== prx41 – Peroxidase in Oryza sativa ==

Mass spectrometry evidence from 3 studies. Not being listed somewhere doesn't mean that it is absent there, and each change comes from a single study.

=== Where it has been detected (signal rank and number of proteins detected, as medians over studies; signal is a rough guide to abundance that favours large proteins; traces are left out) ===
shoot (Oryza sativa with Rhizoctonia solani); no. 600 of 4300 (1 study)
shoot; no. 800 of 4300 (1 study)
seedling; no. 1300 of 4200 (1 study)

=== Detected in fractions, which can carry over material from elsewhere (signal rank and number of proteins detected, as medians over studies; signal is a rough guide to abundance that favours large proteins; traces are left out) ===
shoot, extracellular vesicles; no. 410 of 3900 (1 study)
shoot, extracellular vesicles (Oryza sativa with Rhizoctonia solani); no. 550 of 3300 (1 study)

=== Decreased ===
Schizotetranychus oryzae infestation vs control, in leaves of greenhouse-grown Oryza sativa cv. Nipponbare plants: 3.4× (n=3)